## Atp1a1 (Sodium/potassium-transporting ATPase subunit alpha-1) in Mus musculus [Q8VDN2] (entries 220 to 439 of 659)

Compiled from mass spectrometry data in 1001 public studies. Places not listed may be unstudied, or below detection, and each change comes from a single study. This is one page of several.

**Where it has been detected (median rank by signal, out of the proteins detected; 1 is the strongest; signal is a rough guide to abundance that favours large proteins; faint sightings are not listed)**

dendritic cells — rank 120 of 560 (1 study)
small mesenteric artery — rank 180 of 1100 (1 study)
heart endothelial cells — rank 150 of 820 (1 study)
cortical neurons (Mus musculus with West Nile virus) — rank 380 of 4800 (1 study)
pancreatic epithelial cells — rank 400 of 5400 (1 study)
CD4+ T cells — rank 430 of 6100 (9 studies, middle half 220 to 500)
late 2-cell embryo — rank 400 of 5200 (2 studies, 370 to 420)
hematopoietic stem cells — rank 220 of 1500 (3 studies, 96 to 760)
MII oocytes — rank 400 of 5200 (3 studies, 380 to 440)
primary hepatocytes — rank 390 of 4900 (2 studies, 370 to 410)
inhibitory forebrain neurons — rank 340 of 3800 (1 study)
preCFU-E bone marrow progenitors — rank 370 of 4400 (1 study)
splenic red pulp macrophages — rank 440 of 6400 (1 study)
testis — rank 380 of 4800 (10 studies, middle half 270 to 430)
aortic arch — rank 250 of 1900 (2 studies, 130 to 360)
pancreas — rank 390 of 4800 (4 studies, 100 to 660)
gonadal white adipose tissue — rank 180 of 1000 (1 study)
tendon — rank 310 of 3000 (2 studies, 200 to 410)
MPC3 cells — rank 290 of 2500 (1 study)
germinal vesicle oocytes — rank 350 of 3800 (2 studies, 310 to 390)
CD8+ T cells — rank 460 of 6500 (15 studies, middle half 220 to 490)
full-grown oocytes — rank 330 of 3200 (2 studies, 320 to 330)
pericytes — rank 410 of 5000 (1 study)
cortical cultures (Mus musculus with Human alphaherpesvirus 1) — rank 380 of 4100 (1 study)
blood basophils — rank 360 of 3700 (1 study)
late 1-cell embryo — rank 430 of 5200 (2 studies, 400 to 470)
J774A.1 cells (Mus musculus with Mycobacterium smegmatis) — rank 120 of 430 (1 study)
pluripotent stem cells — rank 510 of 7000 (1 study)
lung adenocarcinoma cells — rank 460 of 5500 (1 study)
embryo head — rank 530 of 7400 (1 study)
Hoxb8-derived macrophages — rank 450 of 5100 (2 studies, 360 to 540)
bone marrow pro/pre-B cells — rank 400 of 4200 (1 study)
aorta — rank 340 of 2800 (6 studies, 180 to 410)
hippocampal CA pyramidal cell layer — rank 400 of 3800 (1 study)
back skin — rank 390 of 3600 (1 study)
calvaria — rank 440 of 4600 (1 study)
bone marrow-derived macrophages (Mus musculus with Mycobacterium avium) — rank 300 of 2100 (1 study)
B cells — rank 510 of 6000 (3 studies, 250 to 790)
peritoneal macrophages — rank 540 of 6800 (1 study)
skeletal muscle fibers — rank 250 of 1500 (3 studies, 140 to 480)
aortic root — rank 330 of 2400 (1 study)
type II pneumocytes — rank 270 of 1600 (1 study)
skeletal muscle endothelial cells — rank 190 of 810 (1 study)
leukemia stem cells — rank 520 of 6100 (2 studies, 410 to 630)
NIH-3T3 cells — rank 470 of 4900 (7 studies, 120 to 630)
J774A.1 macrophages — rank 67 of 98 (1 study)
lens — rank 380 of 3100 (2 studies, 300 to 450)
cortical cultures — rank 350 of 2700 (2 studies, 270 to 430)
bone marrow — rank 460 of 4400 (4 studies, 180 to 720)
lacrimal gland — rank 260 of 1500 (1 study)
forearm bone — rank 560 of 6400 (1 study)
spleen T cells — rank 410 of 3300 (1 study)
urine — rank 260 of 1300 (2 studies, 49 to 470)
femur — rank 570 of 6200 (1 study)
calvarial osteoblasts — rank 500 of 4800 (1 study)
AML12 cells — rank 460 of 4100 (3 studies, 370 to 720)
feces — rank 170 of 560 (2 studies, 89 to 260)
forepaw — rank 430 of 3500 (1 study)
muscle-tendon junction — rank 420 of 3400 (1 study)
cultured microglia — rank 610 of 7000 (1 study)
flexor digitorum brevis muscle — rank 300 of 1700 (1 study)
intestinal juice — rank 140 of 360 (1 study)
granulosa cells — rank 430 of 3200 (1 study)
lineage-negative bone marrow cells — rank 490 of 4000 (1 study)
lung neutrophils — rank 490 of 4000 (2 studies, 390 to 600)
gonadal adipose tissue — rank 630 of 6400 (1 study)
oocytes — rank 360 of 2000 (8 studies, middle half 280 to 410)
primary myoblasts — rank 580 of 5000 (2 studies, 160 to 1000)
intestinal dendritic cells — rank 200 of 580 (1 study)
pelvis — rank 640 of 6100 (1 study)
mast cells — rank 670 of 6600 (1 study)
retinal progenitor cells — rank 570 of 4700 (1 study)
soleus muscle — rank 500 of 3500 (8 studies, middle half 320 to 600)
activated T cells — rank 400 of 2300 (1 study)
subcutaneous white adipose tissue — rank 660 of 6100 (3 studies, 570 to 800)
NSC-34 cells — rank 670 of 6300 (1 study)
bone marrow neutrophils — rank 540 of 4000 (3 studies, 490 to 580)
spermatogonia — rank 660 of 5900 (2 studies, 550 to 780)
periodontal ligament — rank 180 of 460 (1 study)
neural stem cells — rank 560 of 4000 (3 studies, 380 to 770)
spleen B cells — rank 680 of 5900 (2 studies, 560 to 810)
hematopoietic progenitor cells — rank 720 of 6600 (1 study)
visceral adipose tissue — rank 710 of 6300 (2 studies, 500 to 920)
immortalized bone marrow-derived macrophages — rank 590 of 4400 (5 studies, 240 to 840)
adipose tissue — rank 720 of 6500 (1 study)
γδT17 cells — rank 710 of 6100 (1 study)
sperm — rank 600 of 4200 (3 studies, 190 to 1400)
synovial fluid — rank 410 of 2000 (1 study)
renal proximal tubule cells — rank 420 of 2000 (1 study)
RIL-175 cells — rank 420 of 1900 (1 study)
subcutaneous adipose tissue — rank 790 of 6200 (2 studies, 690 to 890)
C2C12 myotubes — rank 620 of 3800 (3 studies, 300 to 880)
BMA3.1A7 cells — rank 760 of 5500 (1 study)
epididymal white adipose tissue — rank 710 of 4800 (5 studies, 100 to 1200)
morula — rank 510 of 2400 (4 studies, 430 to 780)
splenic CD4+ T cells — rank 440 of 1700 (1 study)
rectus femoris muscle — rank 550 of 2700 (1 study)
spinal cord stem cell cultures — rank 770 of 4900 (1 study)
PMJ2-R cells — rank 210 of 370 (1 study)
4-cell embryo — rank 460 of 1700 (4 studies, 390 to 490)
neocortex — rank 790 of 5100 (1 study)
1-cell embryo — rank 500 of 2000 (2 studies, 430 to 560)
hippocampal graft (Homo sapiens with Mus musculus) — rank 970 of 7600 (1 study)
tail tendon — rank 540 of 2300 (1 study)
8-cell embryo — rank 500 of 1900 (4 studies, 380 to 590)
2-cell embryo — rank 500 of 1800 (2 studies, 490 to 500)
gastrocnemius muscle — rank 640 of 3100 (6 studies, 340 to 1100)
neuroblastoma tumor — rank 1100 of 8200 (2 studies, 930 to 1200)
skeletal muscle — rank 680 of 3300 (15 studies, middle half 440 to 840)
Hoxb8 progenitor cells — rank 820 of 4800 (1 study)
Hoxb8-FL cells — rank 610 of 2600 (1 study)
Hoxb8-derived neutrophils — rank 760 of 3900 (1 study)
muscle — rank 570 of 2200 (2 studies, 420 to 710)
small cell lung cancer cells — rank 960 of 5700 (1 study)
Pfa1 cells — rank 830 of 4100 (1 study)
quadriceps muscle — rank 730 of 3100 (3 studies, 520 to 1100)
embryonic cerebral cortex — rank 1000 of 6200 (2 studies, 700 to 1400)
peripheral nerve — rank 720 of 2900 (1 study)
pre-B cells — rank 730 of 3000 (2 studies, 360 to 1100)
cortical projection neurons — rank 510 of 1400 (1 study)
Pfa1 embryonic fibroblasts — rank 610 of 1900 (1 study)
extensor digitorum longus muscle — rank 810 of 3400 (2 studies, 540 to 1100)
cerebrospinal fluid — rank 600 of 1800 (5 studies, 120 to 900)
hepatocellular carcinoma tumor — rank 460 of 1100 (1 study)
midbrain — rank 1000 of 5100 (1 study)
monocytic MDSCs — rank 620 of 1900 (1 study)
brown adipose tissue — rank 890 of 3800 (12 studies, middle half 770 to 950)
triceps brachii muscle — rank 670 of 2000 (1 study)
metaphase II oocytes — rank 610 of 1600 (1 study)
cortical GFP-negative cells — rank 950 of 3900 (2 studies, 590 to 1300)
blood myeloid cells — rank 1300 of 6000 (1 study)
marginal zone B cells — rank 1200 of 4900 (1 study)
splenic marginal zone B cells — rank 1200 of 4900 (1 study)
reticulocytes — rank 770 of 2000 (1 study)
orthotopic ovarian tumor — rank 520 of 930 (1 study)
saliva — rank 950 of 2700 (1 study)
Hepa 1-6 cells — rank 1400 of 6100 (2 studies, 680 to 2200)
rod photoreceptors — rank 610 of 1100 (1 study)
oocytes and preimplantation embryos — rank 960 of 2600 (1 study)
middle cerebral artery — rank 640 of 1100 (1 study)
spermatocytes — rank 1800 of 7000 (1 study)
LSK hematopoietic stem and progenitor cells — rank 870 of 1500 (1 study)
tibialis anterior muscle — rank 1100 of 2000 (3 studies, 970 to 1300)
pancreatic ductal adenocarcinoma xenograft (Homo sapiens with Mus musculus) — rank 1600 of 2800 (1 study)
round spermatids — rank 2700 of 6100 (2 studies, 2300 to 3100)
mammary xenograft tumor (Homo sapiens with Mus musculus) — rank 3800 of 8100 (1 study)

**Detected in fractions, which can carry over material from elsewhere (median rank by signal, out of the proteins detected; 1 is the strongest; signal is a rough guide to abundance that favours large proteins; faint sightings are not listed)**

forebrain, integral membranes — rank 1 of 1900 (1 study)
intestine, integral membranes — rank 1 of 1900 (1 study)
kidney, integral membranes — rank 1 of 1700 (1 study)
COPI vesicles — rank 1 of 560 (1 study)
embryonic stem cells, cell surface — rank 3 of 1000 (1 study)
intestinal organoids, mitochondria — rank 5 of 2700 (1 study)
E0771 LM2 cells, plasma membrane — rank 7 of 3300 (1 study)
T-cell blasts, exosomes — rank 7 of 3100 (1 study)
MH-S cells, extracellular vesicles — rank 9 of 4300 (1 study)
T-cell blasts, T-cell immunological synaptosomes — rank 8 of 3300 (1 study)
cerebellum, synaptic membranes — rank 9 of 3000 (1 study)
striatum, synaptosomes — rank 18 of 4300 (2 studies, 4 to 31)
4T1 cells, big extracellular vesicles — rank 7 of 620 (1 study)
B16-F1 cells, extracellular vesicles — rank 11 of 1500 (1 study)
brain, synaptic vesicles — rank 17 of 3100 (1 study)
brain, membranes — rank 20 of 3900 (3 studies, 11 to 25)
GT1-7 cells, mitochondria — rank 20 of 3400 (1 study)
brain and spinal cord, myelin — rank 23 of 4400 (1 study)
GT1-7 cells, light organelle pellet — rank 22 of 3500 (1 study)
B16-F1R2 cells, extracellular vesicles — rank 15 of 1500 (1 study)
brain, synaptosomes — rank 17 of 1800 (1 study)
4T1 cells, microvesicles — rank 9 of 460 (1 study)
M1 myeloid leukemia cells, cell surface — rank 12 of 800 (1 study)
striatum, extracellular vesicles — rank 12 of 790 (1 study)
splenic dendritic cells, plasma membrane — rank 17 of 1400 (1 study)
prefrontal cortex, synaptic membranes — rank 28 of 3100 (1 study)
spleen, integral membranes — rank 24 of 2200 (1 study)
dermal microvascular endothelial cells, extracellular vesicles — rank 30 of 3300 (1 study)
cerebral cortex, synaptoneurosomes — rank 38 of 5500 (2 studies, 32 to 45)
cerebral cortex, synaptic membranes — rank 18 of 1100 (1 study)
sciatic nerve, myelin — rank 17 of 1000 (1 study)
hippocampus, synaptic membranes — rank 29 of 2900 (1 study)
bone marrow-derived macrophages, phagosomes — rank 25 of 2100 (1 study)
bone marrow, membranes — rank 53 of 8500 (1 study)
brain, synaptoneurosomes — rank 39 of 4300 (1 study)
retina, membranes — rank 31 of 2600 (2 studies, 15 to 47)
hippocampus, P2 membrane fraction — rank 33 of 2900 (1 study)
pancreatic cancer cells, cell surface — rank 15 of 590 (1 study)
RAW264.7 cells, phagosomes — rank 33 of 2800 (1 study)
HCA1 hepatocellular carcinoma cells, extracellular vesicles — rank 15 of 560 (1 study)
cerebral cortex, synaptosomes — rank 57 of 8100 (1 study)
lung, integral membranes — rank 31 of 2200 (1 study)
dental epithelium, cytoplasm — rank 19 of 790 (1 study)
4T1 cells, small extracellular vesicles — rank 39 of 3300 (2 studies, 18 to 60)
urinary bladder, integral membranes — rank 31 of 1800 (1 study)
4T1 cells, extracellular vesicles — rank 24 of 1100 (1 study)
heart, integral membranes — rank 24 of 1100 (1 study)
induced regulatory T cells, cell surface — rank 36 of 2400 (1 study)
primary hepatocytes, insoluble fraction — rank 35 of 2200 (1 study)
B16-F10 cells, extracellular vesicles — rank 30 of 1400 (2 studies, 18 to 43)
heart, membranes — rank 55 of 3800 (2 studies, 33 to 77)
placenta, extracellular vesicles — rank 32 of 1200 (1 study)
synaptosomes — rank 44 of 2300 (2 studies, 42 to 46)
cytotoxic T cells, extracellular vesicles — rank 32 of 1100 (2 studies, 14 to 50)
striatum synaptosomes, synaptosomes — rank 52 of 2500 (1 study)
kidney, decellularized extracellular matrix — rank 11 of 110 (1 study)
brain, extracellular vesicles — rank 41 of 1300 (5 studies, 21 to 230)
hippocampus, autophagic vesicles — rank 49 of 1800 (1 study)
brain, myelin — rank 29 of 640 (5 studies, 13 to 33)
kidney tubular epithelial cells, mitochondria — rank 43 of 1400 (1 study)
heart left ventricle, soluble fraction — rank 72 of 3800 (1 study)
spinal cord, insoluble fraction — rank 72 of 3800 (1 study)
retina outer nuclear layer, outer nuclear layer — rank 66 of 3200 (1 study)
skeletal muscle, integral membranes — rank 40 of 1100 (1 study)
striatum, synaptic membranes — rank 64 of 2700 (2 studies, 61 to 66)
mouse embryonic fibroblasts, extracellular vesicles — rank 25 of 380 (1 study)
hippocampus, synaptosomes — rank 78 of 3100 (5 studies, 27 to 200)
cerebral cortex, cytosol — rank 140 of 8200 (1 study)
brain, amyloid plaques — rank 44 of 610 (1 study)
hepatic stellate cells, membranes — rank 110 of 3900 (1 study)
T cells, extracellular vesicles — rank 46 of 620 (1 study)
primary myoblasts, cytoplasm — rank 120 of 3800 (1 study)
lung, extracellular vesicles — rank 100 of 2600 (1 study)
retina photoreceptor segments, photoreceptor segments — rank 110 of 3000 (1 study)